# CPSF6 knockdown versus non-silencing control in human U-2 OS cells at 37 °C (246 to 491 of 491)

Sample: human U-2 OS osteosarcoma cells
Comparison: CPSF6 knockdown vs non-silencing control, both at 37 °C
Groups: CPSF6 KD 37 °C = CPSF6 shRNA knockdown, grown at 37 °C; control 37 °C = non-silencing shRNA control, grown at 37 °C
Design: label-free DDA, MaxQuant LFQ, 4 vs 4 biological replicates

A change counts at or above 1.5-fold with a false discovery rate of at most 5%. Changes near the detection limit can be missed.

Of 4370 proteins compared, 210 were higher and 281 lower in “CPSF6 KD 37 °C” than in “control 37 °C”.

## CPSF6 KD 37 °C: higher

| Gene name | Name | Fold change | Same direction in |
| --- | --- | --- | --- |
| CADM1 | Cell adhesion molecule 1 | 1.7x | 4/4 |
| PLD3 | 5'-3' exonuclease PLD3 | 1.7x | 4/4 |
| STK39 | STE20/SPS1-related proline-alanine-rich protein kinase | 1.7x | 4/4 |
| ENPP4 | Bis(5'-adenosyl)-triphosphatase ENPP4 | 1.7x | 4/4 |
| STAT5B/STAT5A | Signal transducer and activator of transcription 5B | 1.7x | 4/4 |
| CHMP2B | Charged multivesicular body protein 2b | 1.7x | 4/4 |
| UCHL3 | Ubiquitin carboxyl-terminal hydrolase isozyme L3 | 1.7x | 4/4 |
| SEC11C | Signal peptidase complex catalytic subunit SEC11C | 1.7x | 4/4 |
| SORT1 | Sortilin | 1.7x | 4/4 |
| ASS1 | Argininosuccinate synthase | 1.7x | 4/4 |
| ITGA2 | Integrin alpha-2 | 1.7x | 4/4 |
| CT45A3/CT45A2/CT45A9/… | Cancer/testis antigen family 45 member A3 | 1.7x | 4/4 |
| NCEH1 | Neutral cholesterol ester hydrolase 1 | 1.7x | 4/4 |
| STAT3 | Signal transducer and activator of transcription 3 | 1.7x | 4/4 |
| XPNPEP3 | Xaa-Pro aminopeptidase 3 | 1.7x | 4/4 |
| WAC | WW domain-containing adapter protein with coiled-coil | 1.7x | 4/4 |
| TBL2 | Transducin beta-like protein 2 | 1.7x | 4/4 |
| NDC1 | Nucleoporin NDC1 | 1.7x | 4/4 |
| ACSL4 | Long-chain-fatty-acid--CoA ligase 4 | 1.7x | 4/4 |
| TMF1 | TATA element modulatory factor | 1.7x | 4/4 |
| VAPB | Vesicle-associated membrane protein-associated protein B/C | 1.7x | 4/4 |
| SLC1A5 | Neutral amino acid transporter B(0) | 1.6x | 4/4 |
| CLTB | Clathrin light chain B | 1.6x | 4/4 |
| TMEM231 | Transmembrane protein 231 | 1.6x | 4/4 |
| NTPCR | Cancer-related nucleoside-triphosphatase | 1.6x | 4/4 |
| HACD3 | Very-long-chain (3R)-3-hydroxyacyl-CoA dehydratase 3 | 1.6x | 4/4 |
| RRAS | Ras-related protein R-Ras | 1.6x | 4/4 |
| DNAJC3 | DnaJ homolog subfamily C member 3 | 1.6x | 4/4 |
| LMAN1 | Protein ERGIC-53 | 1.6x | 4/4 |
| DDX18 | ATP-dependent RNA helicase DDX18 | 1.6x | 4/4 |
| AK6 | Adenylate kinase isoenzyme 6 | 1.6x | 4/4 |
| DDAH1 | N(G),N(G)-dimethylarginine dimethylaminohydrolase 1 | 1.6x | 4/4 |
| CLU | Clusterin | 1.6x | 4/4 |
| HEBP2 | Heme-binding protein 2 | 1.6x | 4/4 |
| CCDC47 | PAT complex subunit CCDC47 | 1.6x | 4/4 |
| SMCHD1 | Structural maintenance of chromosomes flexible hinge domain-containing protein 1 | 1.6x | 4/4 |
| CLIP1 | CAP-Gly domain-containing linker protein 1 | 1.6x | 4/4 |
| KIAA2013 | Uncharacterized protein KIAA2013 | 1.6x | 4/4 |
| OPA1 | Dynamin-like GTPase OPA1, mitochondrial | 1.6x | 4/4 |
| CYFIP2 | Cytoplasmic FMR1-interacting protein 2 | 1.6x | 4/4 |
| BCKDK | Branched-chain alpha-ketoacid dehydrogenase kinase | 1.6x | 4/4 |
| ANK2 | Ankyrin-2 | 1.6x | 4/4 |
| PRPF38B | Pre-mRNA-splicing factor 38B | 1.6x | 4/4 |
| C11orf54 | Ester hydrolase C11orf54 | 1.6x | 4/4 |
| TPD52L1 | Tumor protein D53 | 1.6x | 4/4 |
| PPAT | Amidophosphoribosyltransferase | 1.6x | 4/4 |
| DDX51 | ATP-dependent RNA helicase DDX51 | 1.6x | 4/4 |
| IL13RA2 | Interleukin-13 receptor subunit alpha-2 | 1.6x | 3/3 |
| RUNX2 | Runt-related transcription factor 2 | 1.6x | 2/2 |
| UBR1 | E3 ubiquitin-protein ligase UBR1 | 1.6x | 4/4 |
| PHGDH | D-3-phosphoglycerate dehydrogenase | 1.6x | 4/4 |
| DLAT | Dihydrolipoyllysine-residue acetyltransferase component of pyruvate dehydrogenase complex, mitochondrial | 1.6x | 4/4 |
| SEC24A | Protein transport protein Sec24A | 1.6x | 4/4 |
| NKRF | NF-kappa-B-repressing factor | 1.6x | 4/4 |
| DDX39A | ATP-dependent RNA helicase DDX39A | 1.6x | 4/4 |
| HLTF | Helicase-like transcription factor | 1.6x | 4/4 |
| SACM1L | Phosphatidylinositol-3-phosphatase SAC1 | 1.6x | 4/4 |
| SLC7A1 | High affinity cationic amino acid transporter 1 | 1.6x | 4/4 |
| QPCTL | Glutaminyl-peptide cyclotransferase-like protein | 1.6x | 4/4 |
| SCARB1 | Scavenger receptor class B member 1 | 1.6x | 4/4 |
| LPCAT1 | Lysophosphatidylcholine acyltransferase 1 | 1.5x | 4/4 |
| PTPRF | Receptor-type tyrosine-protein phosphatase F | 1.5x | 4/4 |
| DIAPH2 | Protein diaphanous homolog 2 | 1.5x | 4/4 |
| ACAT1 | Acetyl-CoA acetyltransferase, mitochondrial | 1.5x | 4/4 |
| ADA | Adenosine deaminase | 1.5x | 4/4 |
| GMPS | GMP synthase [glutamine-hydrolyzing] | 1.5x | 4/4 |
| SCD | Stearoyl-CoA desaturase | 1.5x | 4/4 |
| GOLGA3 | Golgin subfamily A member 3 | 1.5x | 4/4 |
| BCAT1 | Branched-chain-amino-acid aminotransferase, cytosolic | 1.5x | 4/4 |
| RPS6KB1 | Ribosomal protein S6 kinase beta-1 | 1.5x | 4/4 |
| ATAD1 | Outer mitochondrial transmembrane helix translocase | 1.5x | 4/4 |
| RAB27A | Ras-related protein Rab-27A | 1.5x | 4/4 |
| AAMDC | Mth938 domain-containing protein | 1.5x | 4/4 |
| SEC22B | Vesicle-trafficking protein SEC22b | 1.5x | 4/4 |
| HAGH | Hydroxyacylglutathione hydrolase, mitochondrial | 1.5x | 4/4 |
| ARF4 | ADP-ribosylation factor 4 | 1.5x | 4/4 |
| GOLPH3L | Golgi phosphoprotein 3-like | 1.5x | 4/4 |
| CSPG4 | Chondroitin sulfate proteoglycan 4 | 1.5x | 4/4 |
| XPOT | Exportin-T | 1.5x | 4/4 |
| OGA | Protein O-GlcNAcase | 1.5x | 4/4 |
| PLAU | Urokinase-type plasminogen activator | 1.5x | 4/4 |
| HNRNPA3 | Heterogeneous nuclear ribonucleoprotein A3 | 1.5x | 4/4 |
| TRAP1 | Heat shock protein 75 kDa, mitochondrial | 1.5x | 4/4 |
| TM9SF4 | Transmembrane 9 superfamily member 4 | 1.5x | 4/4 |
| TOR1AIP1 | Torsin-1A-interacting protein 1 | 1.5x | 4/4 |
| PIR | Pirin | 1.5x | 4/4 |
| RUFY3 | Protein RUFY3 | 1.5x | 4/4 |
| YJU2 | Splicing factor YJU2 | 1.5x | 2/2 |
| FNDC3B | Fibronectin type III domain-containing protein 3B | 1.5x | 4/4 |
| PRMT3 | Protein arginine N-methyltransferase 3 | 1.5x | 4/4 |
| LZIC | Protein LZIC | 1.5x | 4/4 |
| PDXDC1 | Pyridoxal-dependent decarboxylase domain-containing protein 1 | 1.5x | 4/4 |

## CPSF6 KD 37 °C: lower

| Gene | Description | Fold change | Same direction in |
| --- | --- | --- | --- |
| GAA | Lysosomal alpha-glucosidase | 1.8x | 4/4 |
| TTYH3 | Protein tweety homolog 3 | 1.8x | 4/4 |
| FKBP10 | Peptidyl-prolyl cis-trans isomerase FKBP10 | 1.8x | 4/4 |
| LSM14B | Protein LSM14 homolog B | 1.8x | 4/4 |
| FKBP7 | Peptidyl-prolyl cis-trans isomerase FKBP7 | 1.8x | 4/4 |
| DHRS4/DHRS4L1 | Dehydrogenase/reductase SDR family member 4 | 1.8x | 4/4 |
| ABCF3 | ATP-binding cassette sub-family F member 3 | 1.8x | 4/4 |
| NAGK | N-acetyl-D-glucosamine kinase | 1.8x | 4/4 |
| MPP7 | MAGUK p55 subfamily member 7 | 1.8x | 4/4 |
| IMUP | Immortalization up-regulated protein | 1.8x | 2/2 |
| NCK2 | Cytoplasmic protein NCK2 | 1.8x | 4/4 |
| POGLUT2 | Protein O-glucosyltransferase 2 | 1.8x | 3/3 |
| LAMTOR1 | Ragulator complex protein LAMTOR1 | 1.8x | 4/4 |
| UBFD1 | Ubiquitin domain-containing protein UBFD1 | 1.8x | 4/4 |
| LSS | Lanosterol synthase | 1.8x | 4/4 |
| ACAD10 | Acyl-CoA dehydrogenase family member 10 | 1.8x | 4/4 |
| ZWILCH | Protein zwilch homolog | 1.8x | 4/4 |
| RASA4/RASA4B | Ras GTPase-activating protein 4 | 1.7x | 3/3 |
| SRP19 | Signal recognition particle 19 kDa protein | 1.7x | 4/4 |
| PFKFB2 | 6-phosphofructo-2-kinase/fructose-2,6-bisphosphatase 2 | 1.7x | 4/4 |
| PARP14 | Protein mono-ADP-ribosyltransferase PARP14 | 1.7x | 4/4 |
| LRP1 | Prolow-density lipoprotein receptor-related protein 1 | 1.7x | 4/4 |
| ISOC1 | Isochorismatase domain-containing protein 1 | 1.7x | 4/4 |
| ITGA3 | Integrin alpha-3 | 1.7x | 4/4 |
| RNASET2 | Ribonuclease T2 | 1.7x | 4/4 |
| LAMP1 | Lysosome-associated membrane glycoprotein 1 | 1.7x | 4/4 |
| PLBD2 | Putative phospholipase B-like 2 | 1.7x | 4/4 |
| PKN2 | Serine/threonine-protein kinase N2 | 1.7x | 4/4 |
| GALNS | N-acetylgalactosamine-6-sulfatase | 1.7x | 4/4 |
| LPP | Lipoma-preferred partner | 1.7x | 4/4 |
| PDCD6 | Programmed cell death protein 6 | 1.7x | 4/4 |
| CAVIN1 | Caveolae-associated protein 1 | 1.7x | 4/4 |
| ADI1 | Acireductone dioxygenase | 1.7x | 2/2 |
| SLC26A2 | Sulfate transporter | 1.7x | 3/3 |
| ROBO1 | Roundabout homolog 1 | 1.7x | 2/2 |
| RFC3 | Replication factor C subunit 3 | 1.7x | 4/4 |
| TPST2 | Protein-tyrosine sulfotransferase 2 | 1.7x | 3/3 |
| DOCK1 | Dedicator of cytokinesis protein 1 | 1.7x | 4/4 |
| GDAP1 | Ganglioside-induced differentiation-associated protein 1 | 1.7x | 4/4 |
| TMEM65 | Transmembrane protein 65 | 1.7x | 4/4 |
| IFIT1 | Antiviral innate immune response effector IFIT1 | 1.7x | 4/4 |
| ENO2 | Gamma-enolase | 1.7x | 4/4 |
| TYMS | Thymidylate synthase | 1.7x | 4/4 |
| TTF2 | Transcription termination factor 2 | 1.7x | 4/4 |
| ACSF2 | Medium-chain acyl-CoA ligase ACSF2, mitochondrial | 1.7x | 4/4 |
| FNDC3A | Fibronectin type-III domain-containing protein 3A | 1.7x | 4/4 |
| VRK2 | Serine/threonine-protein kinase VRK2 | 1.7x | 4/4 |
| STAT2 | Signal transducer and activator of transcription 2 | 1.7x | 4/4 |
| RIPK1 | Receptor-interacting serine/threonine-protein kinase 1 | 1.7x | 4/4 |
| NPC2 | NPC intracellular cholesterol transporter 2 | 1.7x | 4/4 |
| LIMS1 | LIM and senescent cell antigen-like-containing domain protein 1 | 1.7x | 4/4 |
| GPR39 | G-protein coupled receptor 39 | 1.7x | 2/2 |
| LOXL4 | Lysyl oxidase homolog 4 | 1.7x | 2/2 |
| PPT1 | Palmitoyl-protein thioesterase 1 | 1.7x | 4/4 |
| PLXDC2 | Plexin domain-containing protein 2 | 1.7x | 4/4 |
| NMNAT1 | Nicotinamide/nicotinic acid mononucleotide adenylyltransferase 1 | 1.7x | 2/2 |
| GSN | Gelsolin | 1.7x | 4/4 |
| RFK | Riboflavin kinase | 1.7x | 4/4 |
| TXNDC9 | Thioredoxin domain-containing protein 9 | 1.7x | 4/4 |
| DHFR | Dihydrofolate reductase | 1.7x | 4/4 |
| PNPLA6 | Patatin-like phospholipase domain-containing protein 6 | 1.7x | 4/4 |
| LAMTOR5 | Ragulator complex protein LAMTOR5 | 1.7x | 4/4 |
| ITPA | Inosine triphosphate pyrophosphatase | 1.7x | 4/4 |
| COX7A2L | Cytochrome c oxidase subunit 7A2-like, mitochondrial | 1.6x | 4/4 |
| SYNE2 | Nesprin-2 | 1.6x | 4/4 |
| SYTL4 | Synaptotagmin-like protein 4 | 1.6x | 2/2 |
| CD63 | CD63 antigen | 1.6x | 4/4 |
| CSRP1 | Cysteine and glycine-rich protein 1 | 1.6x | 4/4 |
| UBE2C | Ubiquitin-conjugating enzyme E2 C | 1.6x | 4/4 |
| NUDT16L1 | Tudor-interacting repair regulator protein | 1.6x | 4/4 |
| TOR1A | Torsin-1A | 1.6x | 4/4 |
| NPTN | Neuroplastin | 1.6x | 4/4 |
| TKFC | Triokinase/FMN cyclase | 1.6x | 4/4 |
| ENAH | Protein enabled homolog | 1.6x | 4/4 |
| ACAA1 | 3-ketoacyl-CoA thiolase, peroxisomal | 1.6x | 2/2 |
| SNX17 | Sorting nexin-17 | 1.6x | 4/4 |
| MARCKSL1 | MARCKS-related protein | 1.6x | 4/4 |
| AHNAK | Neuroblast differentiation-associated protein AHNAK | 1.6x | 4/4 |
| UBA7 | Ubiquitin-like modifier-activating enzyme 7 | 1.6x | 4/4 |
| DERA | Deoxyribose-phosphate aldolase | 1.6x | 3/3 |
| KIFBP | KIF-binding protein | 1.6x | 4/4 |
| FUBP1 | Far upstream element-binding protein 1 | 1.6x | 4/4 |
| EPDR1 | Mammalian ependymin-related protein 1 | 1.6x | 4/4 |
| LACTB | Serine beta-lactamase-like protein LACTB, mitochondrial | 1.6x | 4/4 |
| LIPA | Lysosomal acid lipase/cholesteryl ester hydrolase | 1.6x | 4/4 |
| PARVA | Alpha-parvin | 1.6x | 4/4 |
| LIMD1 | LIM domain-containing protein 1 | 1.6x | 3/3 |
| CDK1 | Cyclin-dependent kinase 1 | 1.6x | 4/4 |
| GSDME | Gasdermin-E | 1.6x | 4/4 |
| MRC2 | C-type mannose receptor 2 | 1.6x | 4/4 |
| GNS | N-acetylglucosamine-6-sulfatase | 1.6x | 4/4 |
| TXNRD2 | Thioredoxin reductase 2, mitochondrial | 1.6x | 4/4 |
| PAM | Peptidyl-glycine alpha-amidating monooxygenase | 1.6x | 4/4 |
| ZNF512 | Zinc finger protein 512 | 1.6x | 4/4 |
| RAB23 | Ras-related protein Rab-23 | 1.6x | 4/4 |
| HECTD3 | E3 ubiquitin-protein ligase HECTD3 | 1.6x | 2/2 |
| NSF | Vesicle-fusing ATPase | 1.6x | 4/4 |
| GPRC5A | Retinoic acid-induced protein 3 | 1.6x | 4/4 |
| RMDN1 | Regulator of microtubule dynamics protein 1 | 1.6x | 4/4 |
| PLCB3 | 1-phosphatidylinositol 4,5-bisphosphate phosphodiesterase beta-3 | 1.6x | 4/4 |
| EIF2S3/EIF2S3B | Eukaryotic translation initiation factor 2 subunit 3 | 1.6x | 4/4 |
| CRYZ | Quinone oxidoreductase | 1.6x | 4/4 |
| P3H3 | Prolyl 3-hydroxylase 3 | 1.6x | 4/4 |
| SPNS1 | Protein spinster homolog 1 | 1.6x | 3/3 |
| AGPS | Alkyldihydroxyacetonephosphate synthase, peroxisomal | 1.6x | 4/4 |
| THBS1 | Thrombospondin-1 | 1.6x | 3/3 |
| GOPC | Golgi-associated PDZ and coiled-coil motif-containing protein | 1.6x | 4/4 |
| SELENOF | Selenoprotein F | 1.6x | 4/4 |
| PPM1B | Protein phosphatase 1B | 1.6x | 4/4 |
| CAD | Multifunctional protein CAD | 1.6x | 4/4 |
| KRT18 | Keratin, type I cytoskeletal 18 | 1.6x | 4/4 |
| LRRC40 | Leucine-rich repeat-containing protein 40 | 1.6x | 4/4 |
| PDLIM5 | PDZ and LIM domain protein 5 | 1.6x | 4/4 |
| RAP2B | Ras-related protein Rap-2b | 1.6x | 4/4 |
| QKI | KH domain-containing RNA-binding protein QKI | 1.6x | 4/4 |
| DBN1 | Drebrin | 1.6x | 4/4 |
| PYGB | Glycogen phosphorylase, brain form | 1.6x | 4/4 |
| CNDP2 | Cytosolic non-specific dipeptidase | 1.5x | 4/4 |
| UHRF1 | E3 ubiquitin-protein ligase UHRF1 | 1.5x | 4/4 |
| TMX3 | Protein disulfide-isomerase TMX3 | 1.5x | 4/4 |
| PPCS | Phosphopantothenate--cysteine ligase | 1.5x | 4/4 |
| ABCD3 | ATP-binding cassette sub-family D member 3 | 1.5x | 4/4 |
| CRIP2 | Cysteine-rich protein 2 | 1.5x | 4/4 |
| ARHGEF10 | Rho guanine nucleotide exchange factor 10 | 1.5x | 4/4 |
| ARFGAP2 | ADP-ribosylation factor GTPase-activating protein 2 | 1.5x | 4/4 |
| SPARC | SPARC | 1.5x | 4/4 |
| IMPDH1 | Inosine-5'-monophosphate dehydrogenase 1 | 1.5x | 4/4 |
| ESYT1 | Extended synaptotagmin-1 | 1.5x | 4/4 |
| GFM2 | Ribosome-releasing factor 2, mitochondrial | 1.5x | 4/4 |
| CNP | 2',3'-cyclic-nucleotide 3'-phosphodiesterase | 1.5x | 4/4 |
| YAP1 | Transcriptional coactivator YAP1 | 1.5x | 4/4 |
| FN3KRP | Ketosamine-3-kinase | 1.5x | 2/2 |
| SH3BGRL3 | SH3 domain-binding glutamic acid-rich-like protein 3 | 1.5x | 4/4 |
| ADD1 | Alpha-adducin | 1.5x | 4/4 |
| P3H4 | Endoplasmic reticulum protein SC65 | 1.5x | 4/4 |
| IDH3G | Isocitrate dehydrogenase [NAD] subunit gamma, mitochondrial | 1.5x | 4/4 |
| GLA | Alpha-galactosidase A | 1.5x | 4/4 |
| GNAI2 | Guanine nucleotide-binding protein G(i) subunit alpha-2 | 1.5x | 4/4 |
| TBC1D13 | TBC1 domain family member 13 | 1.5x | 2/2 |
| PHLDB1 | Pleckstrin homology-like domain family B member 1 | 1.5x | 4/4 |
| PRKAR1A | cAMP-dependent protein kinase type I-alpha regulatory subunit | 1.5x | 4/4 |
| HPRT1 | Hypoxanthine-guanine phosphoribosyltransferase | 1.5x | 4/4 |
| FBXO2 | F-box only protein 2 | 1.5x | 2/2 |
| PSAP | Prosaposin | 1.5x | 4/4 |
| CYBC1 | Cytochrome b-245 chaperone 1 | 1.5x | 4/4 |
| TP53I3 | Quinone oxidoreductase PIG3 | 1.5x | 4/4 |
| CD151 | CD151 antigen | 1.5x | 4/4 |
| S100A16 | Protein S100-A16 | 1.5x | 4/4 |
| XRN1 | 5'-3' exoribonuclease 1 | 1.5x | 4/4 |
| HGH1 | Protein HGH1 homolog | 1.5x | 4/4 |
| GET3 | ATPase GET3 | 1.5x | 4/4 |
| CAPN1 | Calpain-1 catalytic subunit | 1.5x | 4/4 |
| NQO1 | NAD(P)H dehydrogenase [quinone] 1 | 1.5x | 4/4 |
| CEMIP2 | Cell surface hyaluronidase CEMIP2 | 1.5x | 4/4 |